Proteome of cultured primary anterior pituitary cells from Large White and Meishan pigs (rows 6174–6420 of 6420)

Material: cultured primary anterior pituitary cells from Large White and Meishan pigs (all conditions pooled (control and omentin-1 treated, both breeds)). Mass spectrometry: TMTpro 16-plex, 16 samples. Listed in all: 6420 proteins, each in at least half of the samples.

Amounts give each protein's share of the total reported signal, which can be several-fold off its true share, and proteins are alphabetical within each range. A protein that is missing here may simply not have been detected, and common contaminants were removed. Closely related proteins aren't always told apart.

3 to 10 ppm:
Symbol,Description
ABAT,"4-aminobutyrate aminotransferase, mitochondrial"
ABCC10,ATP binding cassette subfamily C member 10
ADAL,Adenosine deaminase like
ADCY3,Adenylate cyclase type 3
AGAP1,"ArfGAP with GTPase domain, ankyrin repeat and PH domain 1"
AKT2,non-specific serine/threonine protein kinase
ALKBH7,AlkB homolog 7
AMOTL1,Angiomotin like 1
APAF1,Apoptotic protease-activating factor 1
AQP1,Aquaporin-1
ARB2A,Family with sequence similarity 172 member A
ASTN2,Astrotactin 2
ATF6B,Activating transcription factor 6 beta
ATF7,Cyclic AMP-dependent transcription factor ATF-7
ATXN1,Ataxin-1
ATXN3,ubiquitinyl hydrolase 1
B3GNT3,Hexosyltransferase
BTG1,Protein BTG1
C6H1orf50,Chromosome 6 C1orf50 homolog
C7H6orf89,Chromosome 7 C6orf89 homolog
CACUL1,CDK2 associated cullin domain 1
CADPS2,Calcium dependent secretion activator 2
CAMSAP2,Calmodulin regulated spectrin associated protein family member 2
CAMSAP3,Calmodulin regulated spectrin associated protein family member 3
CAND2,Cullin associated and neddylation dissociated 2 (putative)
CASD1,CAS1 domain containing 1
CASP2,Caspase 2
CBX2,Chromobox 2
CDK14,Cyclin-dependent kinase 14
CEP41,Centrosomal protein 41
CHD1L,Chromodomain helicase DNA binding protein 1 like
CHD9,DNA helicase
CHTF18,Chromosome transmission fidelity factor 18
CLCN6,Chloride channel protein
CNBP,CCHC-type zinc finger nucleic acid binding protein
CNKSR1,Connector enhancer of kinase suppressor of Ras 1
COL24A1,Collagen type XXIV alpha 1 chain
COP1,COP1 E3 ubiquitin ligase
CRYM,Ketimine reductase mu-crystallin
CTSO,Cathepsin O
CUEDC2,CUE domain containing 2
DAGLB,sn-1-specific diacylglycerol lipase
DCAF13,DDB1- and CUL4-associated factor 13
DENND2D,DENN domain containing 2D
DERL1,Derlin
DIRAS3,DIRAS family GTPase 3
DPP10,Dipeptidyl peptidase like 10
ECT2,Epithelial cell transforming 2
ELL,Elongation factor for RNA polymerase II
ELMO1,Engulfment and cell motility 1
EXOC3L4,Exocyst complex component 3 like 4
FAM118A,Family with sequence similarity 118 member A
FAM20A,FAM20A golgi associated secretory pathway pseudokinase
FAM8A1,Family with sequence similarity 8 member A1
FBXO7,F-box protein 7
FKBP14,peptidylprolyl isomerase
FRG1,Protein FRG1
GALNT5,Polypeptide N-acetylgalactosaminyltransferase
GCA,Grancalcin
GINM1,Glycosylated integral membrane protein 1
GLMN,"Glomulin, FKBP associated protein"
HECW2,HECT-type E3 ubiquitin transferase
HERC5,HECT and RLD domain containing E3 ubiquitin protein ligase 5
HGH1,Protein HGH1 homolog
HMG20B,High mobility group 20B
HSPB6,Heat shock protein family B (small) member 6
IFFO2,Intermediate filament family orphan 2
IFI30,Gamma-interferon-inducible-lysosomal thiol reductase
IFT56,Intraflagellar transport protein 56
IGFALS,Acid-labile subunit
IL4R,Interleukin-4 receptor subunit alpha
INTS14,Integrator complex subunit 14
IPO13,Importin-13
JMY,"Junction mediating and regulatory protein, p53 cofactor"
KHDC4,KH homology domain-containing protein 4
KIF13A,Kinesin family member 13A
KTI12,Protein KTI12 homolog
LIN54,Lin-54 DREAM MuvB core complex component
LIN9,Lin-9 DREAM MuvB core complex component
LOC100621639,IF rod domain-containing protein
LOC396684,Serpin domain-containing protein
LPCAT4,Lysophosphatidylcholine acyltransferase 4
LRCH4,Leucine rich repeats and calponin homology domain containing 4
LRRC20,Leucine rich repeat containing 20
LRRC3,Leucine rich repeat containing 3
LRRC8B,Leucine rich repeat containing 8 VRAC subunit B
LRSAM1,Leucine rich repeat and sterile alpha motif containing 1
LYRM9,LYR motif-containing protein 9
LZTS3,Leucine zipper tumor suppressor family member 3
MACC1,MET transcriptional regulator MACC1
MAP3K19,Mitogen-activated protein kinase kinase kinase 19
MED12,Mediator complex subunit 12
MED8,Mediator of RNA polymerase II transcription subunit 8
MIGA1,Mitoguardin 1
MKRN2,E3 ubiquitin-protein ligase makorin-2
MOCS3,Adenylyltransferase and sulfurtransferase MOCS3
MPG,DNA-3-methyladenine glycosylase II
MRAS,Muscle RAS onco homolog
MTMR12,Myotubularin-related protein 12
NCCRP1,"NCCRP1, F-box associated domain containing"
NCF1,Neutrophil cytosolic factor 1
NGEF,Ephexin-1 isoform 2
NOTCH3,Notch receptor 3
NUDT14,Nudix hydrolase 14
OGFOD2,2-oxoglutarate and iron dependent oxygenase domain containing 2
ORAI1,Calcium release-activated calcium channel protein 1
OSBPL7,Oxysterol-binding protein
PAFAH2,Platelet-activating factor acetylhydrolase
PAN2,PAN2-PAN3 deadenylation complex catalytic subunit PAN2
PCDHGB1,"Protocadherin gamma subfamily B, 1"
PCSK5,Proprotein convertase subtilisin/kexin type 5
PIGQ,Phosphatidylinositol N-acetylglucosaminyltransferase subunit Q isoform X3
PIK3CB,"phosphatidylinositol-4,5-bisphosphate 3-kinase"
PIP4P2,"Phosphatidylinositol-4,5-bisphosphate 4-phosphatase"
PITPNM1,Phosphatidylinositol transfer protein membrane associated 1
PLCG2,"1-phosphatidylinositol 4,5-bisphosphate phosphodiesterase gamma"
PLEKHA1,Pleckstrin homology domain containing A1
PLEKHG2,Pleckstrin homology and RhoGEF domain containing G2
PMS2,Mismatch repair endonuclease PMS2 isoform a
POC1B,POC1 centriolar protein homolog B
POLM,DNA-directed DNA/RNA polymerase mu
POLR1D,DNA-directed RNA polymerases I and III subunit RPAC2
POLR3C,DNA-directed RNA polymerase III subunit RPC3
POU2F1/POU2F2,"POU domain, class 2, transcription factor 1"
PPAN,Peter pan homolog
PPP3CC,Serine/threonine-protein phosphatase
PTEN,"Phosphatidylinositol 3,4,5-trisphosphate 3-phosphatase and dual-specificity protein phosphatase PTEN"
PUS10,tRNA pseudouridine(55) synthase
PYGM,"Alpha-1,4 glucan phosphorylase"
RAB11FIP2,Rab11 family-interacting protein 2
RAB29,Ras-related protein Rab
RBIS,Ribosomal biogenesis factor
RBM15B,Putative RNA-binding protein 15B
RC3H1,RING-type E3 ubiquitin transferase
RGL1,Ral guanine nucleotide dissociation stimulator like 1
RPIA,Ribose-5-phosphate isomerase
RTEL1,Regulator of telomere elongation helicase 1
RUFY2,RUN and FYVE domain containing 2
RWDD4,RWD domain containing 4
SAMD1,Sterile alpha motif domain containing 1
SCARF2,Scavenger receptor class F member 2
SCD5,stearoyl-CoA 9-desaturase
SCLT1,Sodium channel and clathrin linker 1
SCYL3,SCY1 like pseudokinase 3
SEMA4C,Semaphorin 4C
SH2B1,SH2B adaptor protein 1
SHARPIN,SHANK associated RH domain interactor
SIK2,non-specific serine/threonine protein kinase
SLC2A4,"Solute carrier family 2, facilitated glucose transporter member 4"
SLC35F6,Solute carrier family 35 member F6
SLU7,Pre-mRNA-splicing factor SLU7
SMC6,Structural maintenance of chromosomes 6
SMG9,Nonsense-mediated mRNA decay factor SMG9
STAT5B,Signal transducer and activator of transcription 5B
STX17,Syntaxin 17
SUGP1,SURP and G-patch domain containing 1
SUGP2,SURP and G-patch domain containing 2
SYTL5,Synaptotagmin like 5
TACC3,Transforming acidic coiled-coil containing protein 3
TAF6,Transcription initiation factor TFIID subunit 6
TBC1D8,TBC1 domain family member 8
TCAF1,TRPM8 channel associated factor 1
TCEAL4,Transcription elongation factor A protein-like 4
TFB2M,rRNA adenine N(6)-methyltransferase
TNFAIP1,BTB/POZ domain-containing adapter for CUL3-mediated RhoA degradation protein 2
TNFAIP8,Tumor necrosis factor alpha-induced protein 8
TNK2,non-specific protein-tyrosine kinase
TPPP3,Tubulin polymerization-promoting protein family member 3
TRAF4,TNF receptor-associated factor
TSEN34,tRNA-splicing endonuclease subunit Sen34
TSEN54,tRNA splicing endonuclease subunit 54
TTC39A,Tetratricopeptide repeat domain 39A
TXNDC9,Thioredoxin domain-containing protein 9
UHRF2,E3 ubiquitin-protein ligase UHRF
URB1,URB1 ribosome biosis homolog
USP32,ubiquitinyl hydrolase 1
USP6NL,USP6 N-terminal like
VNN2,Vanin 2
VPS13B,Vacuolar protein sorting 13 homolog B
ZFP36L2,mRNA decay activator protein ZFP36
ZNF330,Zinc finger protein 330
ZNHIT6,Zinc finger HIT-type containing 6
ZNRF2,RING-type E3 ubiquitin transferase

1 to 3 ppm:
Gene name,Description
AAGAB,Alpha and gamma adaptin binding protein
ANKRD13A,Ankyrin repeat domain 13A
ATG2A,Autophagy related 2A
ATP1A3,Sodium/potassium-transporting ATPase subunit alpha
CAPN7,Calpain-7
CBLB,E3 ubiquitin-protein ligase CBL
CDYL,Chromodomain Y like
CLEC11A,C-type lectin domain containing 11A
CLIC2,Chloride intracellular channel protein
CRTC3,CREB regulated transcription coactivator 3
CSAD,Cysteine sulfinic acid decarboxylase
CTDSPL2,CTD small phosphatase like 2
DCTPP1,dCTP pyrophosphatase 1
DDX60,DExD/H-box helicase 60
DGCR8,DGCR8 microprocessor complex subunit
DR1,Protein Dr1
ERCC4,"ERCC excision repair 4, endonuclease catalytic subunit"
F1SNX3,Catenin alpha-2
FBXL8,F-box and leucine rich repeat protein 8
FBXO2,F-box protein 2
FEZ2,Fasciculation and elongation protein zeta 2
GALNT16,Polypeptide N-acetylgalactosaminyltransferase
GGT7,Glutathione hydrolase
GINS2,DNA replication complex GINS protein PSF2
HEATR6,HEAT repeat-containing protein 6
INTS7,Integrator complex subunit 7
IP6K1,Kinase
JTB,Jumping translocation breakpoint
KDM5C,Lysine-specific demethylase 5C
LENG8,Leukocyte receptor cluster member 8
LIG4,DNA ligase
MASP1,MBL associated serine protease 1
MICALL2,MICAL like 2
MYO9A,Myosin IXA
NCAPG2,Non-SMC condensin II complex subunit G2
NDFIP2,NEDD4 family-interacting protein 2 isoform 1
NELFA,Negative elongation factor complex member A
NHS,NHS actin remodeling regulator
NUDT13,NAD(+) diphosphatase
PIK3CA,"phosphatidylinositol-4,5-bisphosphate 3-kinase"
PMS1,"PMS1 homolog 1, mismatch repair system component"
POLD4,"DNA polymerase delta 4, accessory subunit"
PTPRD,protein-tyrosine-phosphatase
RASA3,RAS p21 protein activator 3
RAVER2,"Ribonucleoprotein, PTB binding 2"
RELN,Reelin
SARM1,NAD(+) hydrolase SARM1
SEC14L1,SEC14 like lipid binding 1
SERAC1,Protein SERAC1
SFSWAP,Splicing factor SWAP
SYDE1,Synapse defective Rho GTPase homolog 1
TBC1D22B,TBC1 domain family member 22B
TCP11L2,T-complex 11 like 2
TDRD7,Tudor domain-containing protein 7
UBAC2,UBA domain containing 2
UBE2A,Ubiquitin conjugating enzyme E2 A
WDR89,WD repeat-containing protein 89
ZNF644,Zinc finger protein 644

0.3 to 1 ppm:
Gene,Name
BCCIP,BRCA2 and CDKN1A interacting protein
CLGN,Calmegin
DENND2A,DENN domain containing 2A
DNMT3A,DNA (cytosine-5-)-methyltransferase
GLDN,Gliomedin
SNX19,Sorting nexin 19